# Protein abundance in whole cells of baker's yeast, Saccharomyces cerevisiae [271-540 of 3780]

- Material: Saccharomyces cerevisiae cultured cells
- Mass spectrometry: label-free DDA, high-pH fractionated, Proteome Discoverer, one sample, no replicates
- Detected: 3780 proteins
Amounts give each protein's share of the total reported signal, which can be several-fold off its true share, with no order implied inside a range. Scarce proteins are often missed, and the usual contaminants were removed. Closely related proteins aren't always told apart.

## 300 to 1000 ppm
AAT2 (Aspartate aminotransferase, cytoplasmic) [P23542]; ADE16 (Bifunctional purine biosynthesis protein ADE16) [P54113]; ADE4 (Amidophosphoribosyltransferase) [P04046]; ADO1 (Adenosine kinase) [P47143]; ALD5 (Aldehyde dehydrogenase 5, mitochondrial) [P40047]; APA1 (Protein APA1) [P16550]; ARB1 (ABC transporter ATP-binding protein ARB1) [P40024]; ARC1 (tRNA-aminoacylation cofactor ARC1) [P46672]; ARF1 (ADP-ribosylation factor 1) [P11076]; ARF2 (ADP-ribosylation factor 2) [P19146]; ARG4 (Argininosuccinate lyase) [P04076]; ARO4 (Phospho-2-dehydro-3-deoxyheptonate aldolase, tyrosine-inhibited) [P32449]; ARO8 (Aromatic/aminoadipate aminotransferase 1) [P53090]; ARX1 (Probable metalloprotease ARX1) [Q03862]; BFR1 (Nuclear segregation protein BFR1) [P38934]; BGL2 (Glucan 1,3-beta-glucosidase) [P15703]; CAM1 (Elongation factor 1-gamma 1) [P29547]; CCT3 (T-complex protein 1 subunit gamma) [P39077]; CCT8 (T-complex protein 1 subunit theta) [P47079]; CHC1 (Clathrin heavy chain) [P22137]; CLU1 (Clustered mitochondria protein 1) [Q03690]; COR1 (Cytochrome b-c1 complex subunit 1, mitochondrial) [P07256].
CPR3 (Peptidyl-prolyl cis-trans isomerase C, mitochondrial) [P25719]; DBP1 (ATP-dependent RNA helicase DBP1) [P24784]; DBP2 (ATP-dependent RNA helicase DBP2) [P24783]; DED81 (Asparagine--tRNA ligase, cytoplasmic) [P38707]; ECM33 (Cell wall protein ECM33) [P38248]; EGD2 (Nascent polypeptide-associated complex subunit alpha) [P38879]; ERG6 (Sterol 24-C-methyltransferase ERG6) [P25087]; FKS1 (1,3-beta-glucan synthase component FKS1) [P38631]; FOL3 (Dihydrofolate synthetase) [Q12676]; FPR1 (FK506-binding protein 1) [P20081]; FRS2 (Phenylalanine--tRNA ligase alpha subunit) [P15625]; FUN12 (Eukaryotic translation initiation factor 5B) [P39730]; GCD11 (Eukaryotic translation initiation factor 2 subunit gamma) [P32481]; GCN1 (eIF-2-alpha kinase activator GCN1) [P33892]; GLN4 (Glutamine--tRNA ligase) [P13188]; GSP2 (GTP-binding nuclear protein GSP2/CNR2) [P32836]; GVP36 (Protein GVP36) [P40531]; HGH1 (Protein HGH1) [P48362]; HIS1 (ATP phosphoribosyltransferase) [P00498]; HIS7 (Imidazole glycerol phosphate synthase hisHF) [P33734]; HOM3 (Aspartokinase) [P10869]; HSP10 (10 kDa heat shock protein, mitochondrial) [P38910].
HSP104 (Heat shock protein 104) [P31539]; HTA2 (Histone H2A.2) [P04912]; HTS1 (Histidine--tRNA ligase, mitochondrial) [P07263]; ICL1 (Isocitrate lyase) [P28240]; IDH1 (Isocitrate dehydrogenase [NAD] subunit 1, mitochondrial) [P28834]; ILV1 (Threonine dehydratase, mitochondrial) [P00927]; IMD2 (Inosine-5'-monophosphate dehydrogenase 2) [P38697]; IMD4 (Inosine-5'-monophosphate dehydrogenase 4) [P50094]; LEU4 (2-isopropylmalate synthase) [P06208]; LIA1 (Deoxyhypusine hydroxylase) [P47120]; LYS1 (Saccharopine dehydrogenase [NAD(+), L-lysine-forming]) [P38998]; LYS4 (Homoaconitase, mitochondrial) [P49367]; MAE1 (NAD-dependent malic enzyme, mitochondrial) [P36013]; MES1 (Methionine--tRNA ligase, cytoplasmic) [P00958]; MIR1 (Mitochondrial phosphate carrier protein) [P23641]; MIS1 (C-1-tetrahydrofolate synthase, mitochondrial) [P09440]; MMF1 (Protein MMF1, mitochondrial) [P40185]; MYO5 (Myosin-5) [Q04439]; NEW1 ([NU+] prion formation protein 1) [Q08972]; NIP1 (Eukaryotic translation initiation factor 3 subunit C) [P32497]; NOP1 (rRNA 2'-O-methyltransferase fibrillarin) [P15646]; NOP56 (Nucleolar protein 56) [Q12460].
NOP58 (Nucleolar protein 58) [Q12499]; NSR1 (Nuclear localization sequence-binding protein) [P27476]; OYE2 (NADPH dehydrogenase 2) [Q03558]; P06732ups (Creatine kinase M-type (Chain 1-381)); P12081ups (Histidyl-tRNA synthetase, cytoplasmic (Chain 1-509, C terminal His tag)); PBP1 (PAB1-binding protein 1) [P53297]; PDA1 (Pyruvate dehydrogenase E1 component subunit alpha, mitochondrial) [P16387]; PDB1 (Pyruvate dehydrogenase E1 component subunit beta, mitochondrial) [P32473]; PHO88 (SRP-independent targeting protein 3) [P38264]; PRO2 (Gamma-glutamyl phosphate reductase) [P54885]; PRT1 (Eukaryotic translation initiation factor 3 subunit B) [P06103]; QCR2 (Cytochrome b-c1 complex subunit 2, mitochondrial) [P07257]; REE1 (Regulation of enolase protein 1) [P40893]; RLI1 (Translation initiation factor RLI1) [Q03195]; RPA190 (DNA-directed RNA polymerase I subunit RPA190) [P10964]; RPL22A (Large ribosomal subunit protein eL22A) [P05749]; RPN1 (26S proteasome regulatory subunit RPN1) [P38764]; RPN2 (26S proteasome regulatory subunit RPN2) [P32565]; RPS23A (Small ribosomal subunit protein uS12A) [P0CX29]; RRP5 (rRNA biogenesis protein RRP5) [Q05022]; SER1 (Phosphoserine aminotransferase) [P33330]; SES1 (Serine--tRNA ligase, cytoplasmic) [P07284].
SGT2 (Small glutamine-rich tetratricopeptide repeat-containing protein 2) [Q12118]; SHM1 (Serine hydroxymethyltransferase, mitochondrial) [P37292]; SUP45 (Eukaryotic peptide chain release factor subunit 1) [P12385]; TCP1 (T-complex protein 1 subunit alpha) [P12612]; THR4 (Threonine synthase) [P16120]; TIF3 (Eukaryotic translation initiation factor 4B) [P34167]; TIF4631 (Eukaryotic initiation factor 4F subunit p150) [P39935]; TIF5 (Eukaryotic translation initiation factor 5) [P38431]; TRR1 (Thioredoxin reductase 1) [P29509]; TRX1 (Thioredoxin-1) [P22217]; TUF1 (Elongation factor Tu, mitochondrial) [P02992]; TY1A-PR1 (Transposon Ty1-PR1 Gag polyprotein) [P0CX58]; UBA1 (Ubiquitin-activating enzyme E1 1) [P22515]; YDJ1 (Mitochondrial protein import protein MAS5) [P25491]; YHM2 (Citrate/oxoglutarate carrier protein) [Q04013]; YHR020W (Putative proline--tRNA ligase YHR020W) [P38708]; ZUO1 (Zuotin) [P32527]; ZWF1 (Glucose-6-phosphate 1-dehydrogenase) [P11412].

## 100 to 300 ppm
ABP1 (Actin-binding protein) [P15891]; ADH6 (NADP-dependent alcohol dehydrogenase 6) [Q04894]; AHA1 (Hsp90 co-chaperone AHA1) [Q12449]; ALD4 (Potassium-activated aldehyde dehydrogenase, mitochondrial) [P46367]; APE2 (Aminopeptidase 2, mitochondrial) [P32454]; APE3 (Aminopeptidase Y) [P37302]; ARG3 (Ornithine carbamoyltransferase) [P05150]; ARG7 (Arginine biosynthesis bifunctional protein ArgJ, mitochondrial) [Q04728]; ARG8 (Acetylornithine aminotransferase, mitochondrial) [P18544]; ARO2 (Chorismate synthase ARO2) [P28777]; ATP4 (ATP synthase subunit 4, mitochondrial) [P05626]; ATP5 (ATP synthase subunit 5, mitochondrial) [P09457]; BAT2 (Branched-chain-amino-acid aminotransferase, cytosolic) [P47176]; BNA3 (Probable kynurenine--oxoglutarate transaminase BNA3) [P47039]; CCT2 (T-complex protein 1 subunit beta) [P39076]; CCT4 (T-complex protein 1 subunit delta) [P39078]; CCT7 (T-complex protein 1 subunit eta) [P42943]; CDC33 (Eukaryotic translation initiation factor 4E) [P07260]; CIT1 (Citrate synthase, mitochondrial) [P00890]; COF1 (Cofilin) [Q03048]; COP1 (Coatomer subunit alpha) [P53622]; COY1 (Protein CASP) [P34237]; CPA1 (Carbamoyl phosphate synthase arginine-specific small chain) [P07258]; CPR6 (Peptidyl-prolyl cis-trans isomerase CPR6) [P53691]; CRN1 (Coronin-like protein) [Q06440]; DAK1 (Dihydroxyacetone kinase 1) [P54838]; DLD1 (D-lactate dehydrogenase [cytochrome] 1, mitochondrial) [P32891].
DLD2 (D-2-hydroxyglutarate--pyruvate transhydrogenase DLD2) [P46681]; DPM1 (Dolichol-phosphate mannosyltransferase) [P14020]; DUG1 (Cys-Gly metallodipeptidase DUG1) [P43616]; DYS1 (Deoxyhypusine synthase) [P38791]; EDE1 (EH domain-containing and endocytosis protein 1) [P34216]; ERG1 (Squalene epoxidase ERG1) [P32476]; ERG10 (Acetyl-CoA acetyltransferase) [P41338]; ERG9 (Squalene synthase ERG9) [P29704]; FRS1 (Phenylalanine--tRNA ligase beta subunit) [P15624]; FUM1 (Fumarate hydratase, mitochondrial) [P08417]; FUR1 (Uracil phosphoribosyltransferase) [P18562]; GCV1 (Aminomethyltransferase, mitochondrial) [P48015]; GCV2 (Glycine dehydrogenase (decarboxylating), mitochondrial) [P49095]; GET3 (ATPase GET3) [Q12154]; GFA1 (Glutamine--fructose-6-phosphate aminotransferase [isomerizing]) [P14742]; GGC1 (Mitochondrial GTP/GDP carrier protein 1) [P38988]; GSC2 (1,3-beta-glucan synthase component GSC2) [P40989]; GSF2 (Glucose-signaling factor 2) [Q04697]; HAS1 (ATP-dependent RNA helicase HAS1) [Q03532]; HEM2 (Delta-aminolevulinic acid dehydratase) [P05373]; HHT1 (Histone H3) [P61830]; HIS5 (Histidinol-phosphate aminotransferase) [P07172]; HMF1 (Protein HMF1) [P40037]; HNT1 (Adenosine 5'-monophosphoramidase HNT1) [Q04344]; HPT1 (Hypoxanthine-guanine phosphoribosyltransferase) [Q04178]; HRI1 (Protein HRI1) [Q05905]; HSL1 (Probable serine/threonine-protein kinase HSL1) [P34244].
HSP150 (Cell wall mannoprotein HSP150) [P32478]; HTZ1 (Histone H2A.Z) [Q12692]; HXK1 (Hexokinase-1) [P04806]; HXT3 (Low-affinity glucose transporter HXT3) [P32466]; IDH2 (Isocitrate dehydrogenase [NAD] subunit 2, mitochondrial) [P28241]; IDP2 (Isocitrate dehydrogenase [NADP] cytoplasmic) [P41939]; ILV6 (Acetolactate synthase small subunit, mitochondrial) [P25605]; IQG1 (Ras GTPase-activating-like protein IQG1) [Q12280]; KES1 (Oxysterol-binding protein homolog 4) [P35844]; KGD1 (2-oxoglutarate dehydrogenase, mitochondrial) [P20967]; LAT1 (Dihydrolipoyllysine-residue acetyltransferase component of pyruvate dehydrogenase complex, mitochondrial) [P12695]; LEU9 (2-isopropylmalate synthase 2, mitochondrial) [Q12166]; LPD1 (Dihydrolipoyl dehydrogenase, mitochondrial) [P09624]; LSP1 (Sphingolipid long chain base-responsive protein LSP1) [Q12230]; MBF1 (Multiprotein-bridging factor 1) [O14467]; MDH1 (Malate dehydrogenase, mitochondrial) [P17505]; MET13 (Methylenetetrahydrofolate reductase 2) [P53128]; MET14 (Adenylyl-sulfate kinase) [Q02196]; MET22 (3'(2'),5'-bisphosphate nucleotidase) [P32179]; MRPL19 (Large ribosomal subunit protein uL11m) [P53875]; MTD1 (Methylenetetrahydrofolate dehydrogenase [NAD(+)]) [Q02046]; MUD2 (Splicing factor MUD2) [P36084]; MVD1 (Diphosphomevalonate decarboxylase) [P32377]; NCL1 (Multisite-specific tRNA:(cytosine-C(5))-methyltransferase) [P38205]; NDE1 (External NADH-ubiquinone oxidoreductase 1, mitochondrial) [P40215]; NIC96 (Nucleoporin NIC96) [P34077]; NOG1 (Nucleolar GTP-binding protein 1) [Q02892].
NPL3 (Serine/arginine (SR)-type shuttling mRNA binding protein NPL3) [Q01560]; NQM1 (Transaldolase NQM1) [P53228]; NTF2 (Nuclear transport factor 2) [P33331]; OAC1 (Mitochondrial oxaloacetate transport protein) [P32332]; OPI1 (Transcriptional repressor OPI1) [P21957]; P16083ups (Ribosyldihydronicotinamide dehydrogenase [quinone] (Chain 2-231)); PAA1 (Polyamine N-acetyltransferase 1) [Q12447]; PIR1 (Cell wall mannoprotein PIR1) [Q03178]; PMI40 (Mannose-6-phosphate isomerase) [P29952]; PMT2 (Dolichyl-phosphate-mannose--protein mannosyltransferase 2) [P31382]; PRE5 (Proteasome subunit alpha type-6) [P40302]; PRO3 (Pyrroline-5-carboxylate reductase) [P32263]; PUB1 (Nuclear and cytoplasmic polyadenylated RNA-binding protein PUB1) [P32588]; PUP2 (Proteasome subunit alpha type-5) [P32379]; PWP1 (Periodic tryptophan protein 1) [P21304]; QCR7 (Cytochrome b-c1 complex subunit 7, mitochondrial) [P00128]; RAD23 (UV excision repair protein RAD23) [P32628]; RIA1 (Ribosome assembly protein 1) [P53893]; RNR1 (Ribonucleoside-diphosphate reductase large chain 1) [P21524]; RNR2 (Ribonucleoside-diphosphate reductase small chain 1) [P09938]; RNR4 (Ribonucleoside-diphosphate reductase small chain 2) [P49723]; ROK1 (ATP-dependent RNA helicase ROK1) [P45818]; RPA135 (DNA-directed RNA polymerase I subunit RPA135) [P22138]; RPB2 (DNA-directed RNA polymerase II subunit RPB2) [P08518]; RPL22B (Large ribosomal subunit protein eL22B) [P56628]; RPL42B (Large ribosomal subunit protein eL42B) [P0CX28]; RPO21 (DNA-directed RNA polymerase II subunit RPB1) [P04050].
RPS30A (Small ribosomal subunit protein eS30A) [P0CX33]; RPT1 (26S proteasome regulatory subunit 7 homolog) [P33299]; RPT6 (26S proteasome regulatory subunit 8 homolog) [Q01939]; SAC6 (Fimbrin) [P32599]; SAR1 (Small COPII coat GTPase SAR1) [P20606]; SBP1 (Single-stranded nucleic acid-binding protein) [P10080]; SCS2 (Vesicle-associated membrane protein-associated protein SCS2) [P40075]; SEC13 (Protein transport protein SEC13) [Q04491]; SEC14 (SEC14 cytosolic factor) [P24280]; SEC21 (Coatomer subunit gamma) [P32074]; SEC23 (Protein transport protein SEC23) [P15303]; SEC24 (Protein transport protein SEC24) [P40482]; SEC26 (Coatomer subunit beta) [P41810]; SEC27 (Coatomer subunit beta') [P41811]; SEC31 (Protein transport protein SEC31) [P38968]; SEC4 (Ras-related protein SEC4) [P07560]; SIS1 (Protein SIS1) [P25294]; SNU13 (13 kDa ribonucleoprotein-associated protein) [P39990]; SOL3 (6-phosphogluconolactonase 3) [P38858]; SPE3 (Spermidine synthase SPE3) [Q12074]; SPF1 (Endoplasmic reticulum transmembrane helix translocase) [P39986]; SPT16 (FACT complex subunit SPT16) [P32558]; SSS1 (Protein transport protein SSS1) [P35179]; SUB2 (ATP-dependent RNA helicase SUB2) [Q07478]; SUI2 (Eukaryotic translation initiation factor 2 subunit alpha) [P20459]; SUI3 (Eukaryotic translation initiation factor 2 subunit beta) [P09064]; SUP35 (Eukaryotic peptide chain release factor GTP-binding subunit) [P05453].
THR1 (Homoserine kinase) [P17423]; TIF11 (Eukaryotic translation initiation factor 1A) [P38912]; TIF34 (Eukaryotic translation initiation factor 3 subunit I) [P40217]; TIF35 (Eukaryotic translation initiation factor 3 subunit G) [Q04067]; TOM70 (Mitochondrial import receptor subunit TOM70) [P07213]; TRP2 (Anthranilate synthase component 1) [P00899]; TRP3 (Multifunctional tryptophan biosynthesis protein) [P00937]; TRX2 (Thioredoxin-2) [P22803]; TSA2 (Peroxiredoxin TSA2) [Q04120]; TUB2 (Tubulin beta chain) [P02557]; TY2B-C (Transposon Ty2-C Gag-Pol polyprotein) [P25384]; TY2B-DR2 (Transposon Ty2-DR2 Gag-Pol polyprotein) [Q03494]; TY2B-LR1 (Transposon Ty2-LR1 Gag-Pol polyprotein) [P0C2J3]; TYS1 (Tyrosine--tRNA ligase, cytoplasmic) [P36421]; URA7 (CTP synthase 1) [P28274]; VMA13 (V-type proton ATPase subunit H) [P41807]; VMA4 (V-type proton ATPase subunit E) [P22203]; VMA5 (V-type proton ATPase subunit C) [P31412]; VPH1 (V-type proton ATPase subunit a, vacuolar isoform) [P32563]; VPS1 (Vacuolar protein sorting-associated protein 1) [P21576]; VTC2 (Vacuolar transporter chaperone complex subunit 2) [P43585]; WRS1 (Tryptophan--tRNA ligase, cytoplasmic) [Q12109]; WTM1 (Transcriptional modulator WTM1) [Q12363]; XRN1 (5'-3' exoribonuclease 1) [P22147]; YMR226C (NADP-dependent 3-hydroxy acid dehydrogenase) [Q05016]; YNL247W (Cysteine--tRNA ligase) [P53852]; YOP1 (Protein YOP1) [Q12402].
YPT1 (GTP-binding protein YPT1) [P01123]; YRA1 (RNA annealing protein YRA1) [Q12159].